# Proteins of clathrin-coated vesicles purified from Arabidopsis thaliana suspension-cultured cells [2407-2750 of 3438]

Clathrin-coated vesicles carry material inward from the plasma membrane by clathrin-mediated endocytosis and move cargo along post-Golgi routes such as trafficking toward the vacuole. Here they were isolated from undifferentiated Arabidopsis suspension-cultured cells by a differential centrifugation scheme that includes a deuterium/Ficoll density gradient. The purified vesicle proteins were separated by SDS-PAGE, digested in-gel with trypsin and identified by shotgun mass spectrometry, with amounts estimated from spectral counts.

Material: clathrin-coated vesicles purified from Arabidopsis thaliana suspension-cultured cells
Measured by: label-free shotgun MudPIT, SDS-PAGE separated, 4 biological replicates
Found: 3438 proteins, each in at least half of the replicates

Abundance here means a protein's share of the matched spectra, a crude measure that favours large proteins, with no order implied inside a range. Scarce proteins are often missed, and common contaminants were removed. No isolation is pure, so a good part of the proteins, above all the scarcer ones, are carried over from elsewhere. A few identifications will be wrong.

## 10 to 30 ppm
39794653; AAE15 (Long-chain-fatty-acid--[acyl-carrier-protein] ligase AEE15, chloroplastic): annotated in: plastid and chloroplast; ABCG14 (ABC transporter G family member 14): annotated in: cell membrane; ACCT2 (Acetyl-CoA acetyltransferase 2): annotated in: cytoplasm and peroxisome; ACLB-2 (ATP-citrate synthase beta chain protein 2): annotated in: cytoplasm and cytosol; ACS (Acetyl-coenzyme A synthetase, chloroplastic/glyoxysomal): annotated in: plastid and chloroplast; AL3 (PHD finger protein ALFIN-LIKE 3): annotated in: nucleus; AL7 (PHD finger protein ALFIN-LIKE 7): annotated in: nucleus; ALMT9 (Aluminum-activated malate transporter 9): annotated in: vacuole; ALY4 (THO complex subunit 4D): annotated in: nucleus and nucleoplasm; AMPD (AMP deaminase): annotated in: membrane and microsome membrane; AP5M (AP-5 complex subunit mu): annotated in: cytoplasmic vesicle membrane; APC8 (Anaphase-promoting complex subunit 8): annotated in: nucleus; APF2 (Aspartyl protease family protein 2); APS2 (ATP sulfurylase 2): annotated in: plastid and chloroplast; APUM6 (Pumilio homolog 6, chloroplastic): annotated in: plastid and chloroplast; APY4 (Probable apyrase 4): annotated in: membrane; APY7 (Probable apyrase 7): annotated in: membrane; At1g04040 (HAD superfamily, subfamily IIIB acid phosphatase); At1g04190 (Tetratricopeptide repeat (TPR)-like superfamily protein); At1g04200 (FUNCTIONS IN: molecular_function unknown); At1g08050 (Zinc finger (C3HC4-type RING finger) family protein); At1g09620 (Leucine--tRNA ligase, cytoplasmic): annotated in: cytoplasm and cytosol; At1g09870 (histidine acid phosphatase family protein); At1g10140 (At1g10140).
At1g10510 (RNI-like superfamily protein); AT1G15200 (protein-protein interaction regulator family protein); At1g15270 (Translation machinery associated TMA7); At1g15370 (SNARE-like superfamily protein); At1g15740 (Leucine-rich repeat family protein); At1g15810 (S15/NS1, RNA-binding protein); At1g16180 (Serinc-domain containing serine and sphingolipid biosynthesis protein); At1g16520 (unknown protein); At1g18070 (T10F20.8 protein); At1g18250 (Thaumatin-like protein); At1g19880 (Regulator of chromosome condensation (RCC1) family protein); AT1G20220.1 (Alba DNA/RNA-binding protein); At1g23280 (MAK16 protein-related); At1g32730 (unknown protein); AT1G34220.2 (Regulator of Vps4 activity in the MVB pathway protein); At1g43900 (Probable protein phosphatase 2C 11): annotated in: membrane; At1g49740 (PLC-like phosphodiesterases superfamily protein); At1g61350 (ARM repeat superfamily protein); AT1G61980.1 (Mitochondrial transcription termination factor family protein); At1g62730 (Terpenoid synthases superfamily protein); At1g66680 (S-adenosyl-L-methionine-dependent methyltransferases superfamily protein); At1g71840 (transducin family protein / WD-40 repeat family protein); At1g72500 (LOCATED IN: plasma membrane); At1g73180 (Eukaryotic translation initiation factor 2A); At1g73940 (unknown protein).
At1g74640 (alpha/beta-Hydrolases superfamily protein); At1g75170 (Sec14p-like phosphatidylinositol transfer family protein); At1g76010 (Alba DNA/RNA-binding protein); AT1G77420.1 (alpha/beta-Hydrolases superfamily protein); At1g79190 (ARM repeat superfamily protein); At1g80870 (Putative receptor-like protein kinase At1g80870): annotated in: cell membrane; At2g02400 (NAD(P)-binding Rossmann-fold superfamily protein); At2g16860 (GCIP-interacting family protein); At2g18630 (UPF0496 protein At2g18630): annotated in: membrane; At2g24580 (Probable sarcosine oxidase); At2g26600 (Glycosyl hydrolase superfamily protein); At2g27500 (Glucan endo-1,3-beta-glucosidase 14): annotated in: cell membrane and secreted; At2g29580 (Zinc finger CCCH domain-containing protein 25); At2g30930 (unknown protein); At2g32520 (alpha/beta-Hydrolases superfamily protein); At2g32550 (Cell differentiation, Rcd1-like protein); At2g34160 (Uncharacterized protein At2g34160); At2g36290 (alpha/beta-Hydrolases superfamily protein); At2g36480 (ENTH/VHS family protein); At2g37690 (phosphoribosylaminoimidazole carboxylase, putative / AIR carboxylase, putative); At2g39400 (alpha/beta-Hydrolases superfamily protein); At2g40280 (Probable methyltransferase PMT23): annotated in: Golgi; At2g40815 (Calcium-dependent lipid-binding (CaLB domain) family protein); At2g41040 (Uncharacterized methyltransferase At2g41040, chloroplastic): annotated in: plastid and chloroplast; At2g41520 (Heat shock protein DnaJ with tetratricopeptide repeat).
At2g42650 (Ribosomal protein L1p/L10e family); At2g44020 (Mitochondrial transcription termination factor family protein); At2g45640 (Histone deacetylase complex subunit SAP18); At3g02220 (unknown protein); At3g04470 (Ankyrin repeat family protein); At3g05070 (At3g05070); At3g06610 (DNA-binding enhancer protein-related); At3g08030 (Uncharacterized protein At3g08030); At3g10880 (unknown protein); AT3G11070.1 (Outer membrane OMP85 family protein); At3g12050 (Uncharacterized protein At3g12050); At3g13230 (RNA-binding KH domain-containing protein); At3g13940 (DNA binding); At3g15220 (Protein kinase superfamily protein); At3g15590 (Pentatricopeptide repeat-containing protein At3g15590, mitochondrial): annotated in: mitochondrion; At3g18860 (Transducin family protein / WD-40 repeat family protein); At3g19630 (Radical SAM superfamily protein); At3g20890 (RNA-binding (RRM/RBD/RNP motifs) family protein); At3g22850 (Aluminium induced protein with YGL and LRDR motifs); AT3G22950.1 (ADP-ribosylation factor C1); At3g26380 (Melibiase family protein); At3g26560 (Probable pre-mRNA-splicing factor ATP-dependent RNA helicase DEAH5): annotated in: nucleus; At3g26670 (Probable magnesium transporter NIPA8): annotated in: cell membrane and early endosome; At3g45900 (Ribonuclease P protein subunit P38-related); At3g49601 (FUNCTIONS IN: molecular_function unknown).
At3g52920 (Family of unknown function (DUF662)); At3g53190 (Probable pectate lyase 12); At3g53390 (Transducin/WD40 repeat-like superfamily protein); At3g54080 (Concanavalin A-like lectin family protein); At3g55020 (Ypt/Rab-GAP domain of gyp1p superfamily protein); At3g56050 (Probable inactive receptor-like protein kinase At3g56050): annotated in: cell membrane; At3g56460 (GroES-like zinc-binding alcohol dehydrogenase family protein); AT3G60340 (alpha/beta-Hydrolases superfamily protein); At4g00300 (fringe-related protein); At4g09200 (Uncharacterized protein AT4g09200); At4g12600 (Ribosomal protein L7Ae/L30e/S12e/Gadd45 family protein); At4g12950 (Fasciclin-like arabinogalactan family protein); AT4G22720.1; At4g23530 (Protein of unknown function (DUF793)); At4g24160 (1-acylglycerol-3-phosphate O-acyltransferase): annotated in: cytoplasm; At4g25180 (RNA polymerase III RPC4); At4g25900 (Galactose mutarotase-like superfamily protein); AT4G29520.1 (LOCATED IN: endoplasmic reticulum, plasma membrane); At4g31210 (DNA topoisomerase, type IA, core); At4g33760 (Aspartate--tRNA ligase, chloroplastic/mitochondrial): annotated in: plastid and chloroplast; At4g34320 (UPF0496 protein At4g34320): annotated in: membrane; At4g36080 (ATM-like protein); At4g36680 (Small ribosomal subunit protein mL103 (rPPR7)): annotated in: mitochondrion; At5g03900 (Uncharacterized protein At5g03900, chloroplastic): annotated in: plastid and chloroplast; At5g04600 (RNA-binding (RRM/RBD/RNP motifs) family protein).
At5g05200 (Uncharacterized aarF domain-containing protein kinase At5g05200, chloroplastic): annotated in: plastid and chloroplast; At5g07140 (Protein kinase superfamily protein); At5g07830 (Heparanase-like protein 1): annotated in: lysosome and secreted; At5g08200 (peptidoglycan-binding LysM domain-containing protein); At5g10070 (18S rRNA aminocarboxypropyltransferase); At5g10950 (Tudor/PWWP/MBT superfamily protein); At5g12260 (BEST Arabidopsis thaliana protein match is: glycosyltransferase family protein 2 (TAIR:AT5G60700.1)); At5g13200 (GEM-like protein 5); At5g14230 (Ankyrin); At5g14590 (Isocitrate dehydrogenase [NADP], chloroplastic/mitochondrial): annotated in: plastid and chloroplast; At5g15750 (Alpha-L RNA-binding motif/Ribosomal protein S4 family protein); AT5G19820.1 (ARM repeat superfamily protein); At5g22880 (Histone H2B.10): annotated in: nucleus and chromosome; At5g24490 (30S ribosomal protein, putative); At5g25050 (Probable folate-biopterin transporter 2): annotated in: membrane; At5g25240 (unknown protein); AT5G25780.1 (eukaryotic translation initiation factor 3B-2); AT5G37630.1 (ARM repeat superfamily protein); At5g37710 (alpha/beta-Hydrolases superfamily protein); At5g39940 (FAD/NAD(P)-binding oxidoreductase family protein); At5g44860 (unknown protein); At5g47310 (PPPDE putative thiol peptidase family protein); At5g50630 (Nodulin-like protein); At5g51220 (ubiquinol-cytochrome C chaperone family protein); At5g54750 (Trafficking protein particle complex subunit).
AT5G56350.1 (Pyruvate kinase family protein); At5g58300 (Probable inactive receptor kinase At5g58300): annotated in: membrane; At5g58490 (NAD(P)-binding Rossmann-fold superfamily protein); At5g58950 (Protein kinase superfamily protein); At5g59700 (Probable receptor-like protein kinase At5g59700): annotated in: cell membrane; AT5G60160.1 (Zn-dependent exopeptidases superfamily protein); At5g61970 (signal recognition particle-related / SRP-related); AT5G65760.1 (Serine carboxypeptidase S28 family protein); ATJ10 (Chaperone protein dnaJ 10); ATJ6 (Chaperone protein dnaJ 6): annotated in: nucleus; ATO (Splicing factor SF3a60 homolog): annotated in: nucleus; ATX1 (Copper transport protein ATX1): annotated in: cytoplasm and cytosol; AVT1C (Amino acid transporter AVT1C): annotated in: membrane; B'GAMMA (Serine/threonine protein phosphatase 2A 59 kDa regulatory subunit B' gamma isoform): annotated in: cytoplasm and cytosol; BIG3 (Brefeldin A-inhibited guanine nucleotide-exchange protein 3): annotated in: cytoplasm and cytosol; BIP2 (Heat shock 70 kDa protein BIP2): annotated in: endoplasmic reticulum and nucleus; BPA1 (Binding partner of ACD11 1): annotated in: cytoplasm and membrane; BRO1 (Vacuolar-sorting protein BRO1): annotated in: cytoplasm and late endosome; BSL3 (Serine/threonine-protein phosphatase BSL3): annotated in: nucleus; BT1 (Adenine nucleotide transporter BT1, chloroplastic/mitochondrial): annotated in: plastid and chloroplast; BXL7 (Probable beta-D-xylosidase 7): annotated in: secreted and extracellular space; CAMTA6 (Calmodulin-binding transcription activator 6): annotated in: nucleus; CBSDUFCH1 (Putative DUF21 domain-containing protein At3g13070, chloroplastic): annotated in: plastid and chloroplast; CCT6B (T-complex protein 1 subunit zeta 2): annotated in: cytoplasm; CDKC-2 (Cyclin-dependent kinase C-2).
CHR5 (Protein CHROMATIN REMODELING 5): annotated in: nucleus; CKA3 (Casein kinase II subunit alpha-3): annotated in: nucleus and nucleolus; CKL12 (Casein kinase 1-like protein 12): annotated in: cytoplasm; CLPC1 (Chaperone protein ClpC1, chloroplastic): annotated in: plastid and chloroplast; CNGC6 (Probable cyclic nucleotide-gated ion channel 6): annotated in: cell membrane; COB (Protein COBRA): annotated in: lateral cell membrane; COBL8 (COBRA-like protein 8): annotated in: cell membrane; CPK1 (Calcium-dependent protein kinase 1): annotated in: peroxisome; CRK11 (Cysteine-rich receptor-like protein kinase 11): annotated in: membrane; CRK41 (Cysteine-rich receptor-like protein kinase 41): annotated in: membrane; CTN (Splicing factor Cactin): annotated in: nucleus; CYFBP (Fructose-1,6-bisphosphatase, cytosolic): annotated in: cytoplasm and nucleus; CYP97A3 (Protein LUTEIN DEFICIENT 5, chloroplastic): annotated in: plastid and chloroplast; DCP5 (Protein decapping 5): annotated in: cytoplasm and p-body; DDM1 (ATP-dependent DNA helicase DDM1): annotated in: nucleus; DEGP9 (Protease Do-like 9): annotated in: nucleus; DRP2A (Dynamin-2A): annotated in: cytoplasm and cytosol; DTX3 (Protein DETOXIFICATION 3): annotated in: membrane; EDS1 (Protein EDS1): annotated in: nucleus and cytoplasm; ENODL6 (Early nodulin-like protein 6): annotated in: cell membrane; ENT1 (Equilibrative nucleotide transporter 1): annotated in: vacuole; ERS1 (Ethylene response sensor 1): annotated in: endoplasmic reticulum; FAX1 (Protein FATTY ACID EXPORT 1, chloroplastic): annotated in: plastid and chloroplast; FC1 (Ferrochelatase-1, chloroplastic/mitochondrial): annotated in: plastid and chloroplast; FEY (Dehydrogenase/reductase SDR family member FEY).
FLN2 (Fructokinase-like 2, chloroplastic): annotated in: plastid and chloroplast; FLU (Protein FLUORESCENT IN BLUE LIGHT, chloroplastic): annotated in: plastid and chloroplast; FOLD4 (Bifunctional protein FolD 4, chloroplastic): annotated in: plastid and chloroplast; FRL4A (FRIGIDA-like protein 4a); GAL1 (Galactokinase); GFAT1 (Glutamine--fructose-6-phosphate aminotransferase [isomerizing] 1); GPX2 (Probable glutathione peroxidase 2): annotated in: cytoplasm and cytosol; GRIK2 (Serine/threonine-protein kinase GRIK2); GSA1 (Glutamate-1-semialdehyde 2,1-aminomutase 1, chloroplastic): annotated in: plastid and chloroplast; GSTF2 (Glutathione S-transferase F2): annotated in: cytoplasm and cytosol; GSTU6 (Glutathione S-transferase U6): annotated in: cytoplasm and cytosol; HACL (2-hydroxyacyl-CoA lyase); HDT2 (Histone deacetylase HDT2): annotated in: nucleus and nucleolus; HINT4 (Bifunctional adenosine 5'-phosphosulfate phosphorylase/adenylylsulfatase HINT4): annotated in: peroxisome; HIPP33 (Heavy metal-associated isoprenylated plant protein 33); HMGB10 (High mobility group B protein 10): annotated in: nucleus; HSP70-14 (Heat shock 70 kDa protein 14): annotated in: cytoplasm and nucleus; HUA2 (ENHANCER OF AG-4 protein 2): annotated in: nucleus; IAN9 (Immune-associated nucleotide-binding protein 9); IIL1 (3-isopropylmalate dehydratase large subunit, chloroplastic): annotated in: plastid and chloroplast; ILP1 (Transcriptional repressor ILP1): annotated in: nucleus; IPMS1 (2-isopropylmalate synthase 1, chloroplastic): annotated in: plastid and chloroplast; IQD29 (Protein IQ-DOMAIN 29): annotated in: nucleus and cytoplasm; KEA2 (K(+) efflux antiporter 2, chloroplastic): annotated in: plastid and chloroplast; KIN12B (Kinesin-like protein KIN-12B): annotated in: cytoplasm and cytoskeleton.
LA1 (La protein 1): annotated in: nucleus and nucleoplasm; LARP1A (La-related protein 1A): annotated in: cytoplasm and p-body; LIL3.2 (Light-harvesting complex-like protein 3 isotype 2, chloroplastic): annotated in: plastid and chloroplast; LIS (U4/U6 small nuclear ribonucleoprotein PRP4-like protein): annotated in: nucleus; LOG2 (Probable E3 ubiquitin-protein ligase LOG2): annotated in: cell membrane; LPP3 (Putative lipid phosphate phosphatase 3, chloroplastic): annotated in: plastid and chloroplast; LTPG14 (Non-specific lipid transfer protein GPI-anchored 14): annotated in: cell membrane; LUT2 (Lycopene epsilon cyclase, chloroplastic): annotated in: plastid and chloroplast; M3KE1 (MAP3K epsilon protein kinase 1): annotated in: cytoplasm and cytoskeleton; MEFG2 (Elongation factor G-2, mitochondrial): annotated in: mitochondrion; MIND1 (Septum site-determining protein minD homolog, chloroplastic): annotated in: plastid and chloroplast; MKK4 (Mitogen-activated protein kinase kinase 4): annotated in: cytoplasm and nucleus; MKK5 (Mitogen-activated protein kinase kinase 5); MLO2 (MLO-like protein 2): annotated in: membrane; MOCS3 (Adenylyltransferase and sulfurtransferase MOCS3): annotated in: cytoplasm; MPK2 (Mitogen-activated protein kinase 2); MRS2-2 (Magnesium transporter MRS2-2): annotated in: membrane; MSL10 (Mechanosensitive ion channel protein 10): annotated in: cell membrane; MSL6 (Mechanosensitive ion channel protein 6): annotated in: membrane; MTHFR2 (Methylenetetrahydrofolate reductase (NADH) 2); MTX1 (Mitochondrial outer membrane import complex protein METAXIN): annotated in: mitochondrion; MUB6 (Membrane-anchored ubiquitin-fold protein 6): annotated in: cell membrane; MUR1 (GDP-mannose 4,6 dehydratase 2); NAA25 (N-terminal acetyltransferase B complex auxiliary subunit NAA25): annotated in: cytoplasm; NAPRT1 (Nicotinate phosphoribosyltransferase 1).
NHX5 (Sodium/hydrogen exchanger 5): annotated in: endosome membrane and Golgi; NMAT2 (Nuclear intron maturase 2, mitochondrial): annotated in: mitochondrion; NOF1 (Protein NUCLEOLAR FACTOR 1): annotated in: nucleus and nucleolus; NPF2.9 (Protein NRT1/ PTR FAMILY 2.9): annotated in: cell membrane; NRAMP1 (Metal transporter Nramp1): annotated in: cell membrane; NRPC2 (DNA-directed RNA polymerase III subunit 2): annotated in: nucleus; NUP62 (Nuclear pore complex protein NUP62): annotated in: nucleus and nuclear pore complex; OEP24A (Outer envelope pore protein 24A, chloroplastic): annotated in: plastid and etioplast membrane; OEP24B (Outer envelope pore protein 24B, chloroplastic): annotated in: plastid and etioplast membrane; OFUT27 (O-fucosyltransferase 27): annotated in: membrane; OPR2 (12-oxophytodienoate reductase 2): annotated in: cytoplasm; ORC3 (Origin of replication complex subunit 3): annotated in: nucleus; ORC5 (Origin of replication complex subunit 5): annotated in: nucleus; ORTH1 (E3 ubiquitin-protein ligase ORTHRUS 1): annotated in: nucleus; P5CSB (Delta-1-pyrroline-5-carboxylate synthase B); PAG1 (Proteasome subunit alpha type-3): annotated in: cytoplasm and nucleus; PAP5 (Probable plastid-lipid-associated protein 5, chloroplastic): annotated in: plastid and chloroplast; PAT (Bifunctional aspartate aminotransferase and glutamate/aspartate-prephenate aminotransferase): annotated in: plastid and chloroplast; PAT08 (Protein S-acyltransferase 8): annotated in: cell membrane; PAT10 (Protein S-acyltransferase 10): annotated in: vacuole; PBC1 (Proteasome subunit beta type-3-A): annotated in: cytoplasm and nucleus; PBE1 (Proteasome subunit beta type-5-A): annotated in: cytoplasm and nucleus; PCNA2 (Proliferating cell nuclear antigen 2): annotated in: nucleus; PER34 (Peroxidase 34): annotated in: secreted and vacuole; PFP-ALPHA2 (Pyrophosphate--fructose 6-phosphate 1-phosphotransferase subunit alpha 2): annotated in: cytoplasm.
PGDH1 (D-3-phosphoglycerate dehydrogenase 1, chloroplastic): annotated in: plastid and chloroplast; PI4KG7 (Phosphatidylinositol 4-kinase gamma 7); PIX13 (Probable serine/threonine-protein kinase PIX13): annotated in: cell membrane and nucleus; PMD1 (Peroxisomal and mitochondrial division factor 1): annotated in: peroxisome and mitochondrion; PMDH1 (Malate dehydrogenase 1, peroxisomal): annotated in: peroxisome; PME61 (Probable pectinesterase/pectinesterase inhibitor 61): annotated in: membrane; PMM (Phosphomannomutase): annotated in: cytoplasm; POLD1 (DNA polymerase delta catalytic subunit): annotated in: nucleus; POLL (DNA polymerase lambda): annotated in: nucleus; POP1 (Ribonucleases P/MRP protein subunit POP1): annotated in: nucleus and nucleolus; POT2 (Potassium transporter 2): annotated in: cell membrane; PP2A1 (Serine/threonine-protein phosphatase PP2A-1 catalytic subunit): annotated in: cytoplasm; PP2C46 (Probable protein phosphatase 2C 46); PSL5 (Probable glucan 1,3-alpha-glucosidase): annotated in: endoplasmic reticulum; PTAC14 (Protein PLASTID TRANSCRIPTIONALLY ACTIVE 14): annotated in: plastid and chloroplast; RABA4C (Ras-related protein RABA4c): annotated in: cell membrane; RABA5A (Ras-related protein RABA5a): annotated in: cell membrane; RABA5C (Ras-related protein RABA5c): annotated in: Golgi and cell membrane; RBL1 (RHOMBOID-like protein 1): annotated in: Golgi; RCF3 (RNA-binding KH domain-containing protein RCF3): annotated in: nucleus; RD19C (Probable cysteine protease RD19C): annotated in: lytic vacuole; REIL2 (Cytoplasmic 60S subunit biogenesis factor REI1 homolog 2): annotated in: cytoplasm; REP (Rab escort protein 1): annotated in: cytoplasm; RER1 (Protein RETICULATA-RELATED 1, chloroplastic): annotated in: plastid and chloroplast; RH27 (DEAD-box ATP-dependent RNA helicase 27).
RH36 (DEAD-box ATP-dependent RNA helicase 36); RH46 (DEAD-box ATP-dependent RNA helicase 46); RPK2 (LRR receptor-like serine/threonine-protein kinase RPK2): annotated in: cell membrane; rpl14 (Large ribosomal subunit protein uL14c): annotated in: plastid and chloroplast; RPL17 (Large ribosomal subunit protein bL17c): annotated in: plastid and chloroplast; rpl2-A (Large ribosomal subunit protein uL2cz/uL2cy): annotated in: plastid and chloroplast; RPN5B (26S proteasome non-ATPase regulatory subunit 12 homolog B): annotated in: cytoplasm and nucleus; RPP2E (Large ribosomal subunit protein P2v); RPS15D (Small ribosomal subunit protein uS19x): annotated in: cytoplasm; RPS16B (Small ribosomal subunit protein uS9y); RSA1 (Protein SHORT ROOT IN SALT MEDIUM 1): annotated in: nucleus; SAC7 (Phosphoinositide phosphatase SAC7): annotated in: endoplasmic reticulum and cytoplasmic vesicle membrane; SCAB1 (Stomatal closure-related actin-binding protein 1): annotated in: cytoplasm and cytoskeleton; SERK4 (Somatic embryogenesis receptor kinase 4): annotated in: cell membrane; SG1 (protein SLOW GREEN 1, chloroplastic): annotated in: plastid and chloroplast; SIK1 (Serine/threonine-protein kinase 1): annotated in: cell membrane and nucleus; SKI2 (DExH-box ATP-dependent RNA helicase DExH11): annotated in: cytoplasm; SKI3 (Tetratricopeptide repeat protein SKI3): annotated in: cytoplasm; SPS2 (Probable sucrose-phosphate synthase 2); SR30 (Serine/arginine-rich splicing factor SR30): annotated in: nucleus and nucleoplasm; SRFR1 (Suppressor of RPS4-RLD 1): annotated in: nucleus and cytoplasm; SRK2B (Serine/threonine-protein kinase SRK2B); STP7 (Sugar transport protein 7): annotated in: cell membrane; SUVH3 (Histone-lysine N-methyltransferase, H3 lysine-9 specific SUVH3): annotated in: nucleus and chromosome; SVR1 (Putative ribosomal large subunit pseudouridine synthase SVR1, chloroplastic): annotated in: plastid and chloroplast.
SWI3B (SWI/SNF complex subunit SWI3B): annotated in: nucleus; SYNC1 (Asparagine--tRNA ligase, cytoplasmic 1): annotated in: cytoplasm and cytosol; TFCB (Tubulin-folding cofactor B): annotated in: cytoplasm; TIC20-II (Protein TIC 20-II, chloroplastic): annotated in: plastid and chloroplast; TK1A (Thymidine kinase a): annotated in: cytoplasm; TKL-1 (Transketolase-1, chloroplastic): annotated in: plastid and chloroplast; TOC33 (Translocase of chloroplast 33, chloroplastic): annotated in: plastid and chloroplast; TOM9-2 (Mitochondrial import receptor subunit TOM9-2): annotated in: mitochondrion; TRX2 (Thioredoxin H2): annotated in: cytoplasm and mitochondrion; TUBG2 (Tubulin gamma-2 chain): annotated in: cytoplasm and cytoskeleton; TULP3 (Tubby-like F-box protein 3): annotated in: cell membrane and plastid; UBP13/UBP12 (Ubiquitin C-terminal hydrolase 13); UBP1A (Oligouridylate-binding protein 1A): annotated in: nucleus; UP3 (Stress-response A/B barrel domain-containing protein UP3): annotated in: peroxisome; WIN2 (Probable protein phosphatase 2C 59); WPP2 (WPP domain-containing protein 2): annotated in: nucleus and cytoplasm; XRN3 (5'-3' exoribonuclease 3): annotated in: nucleus; XTH30 (Probable xyloglucan endotransglucosylase/hydrolase protein 30): annotated in: secreted and cell wall; ZIF1 (Protein ZINC INDUCED FACILITATOR 1): annotated in: vacuole.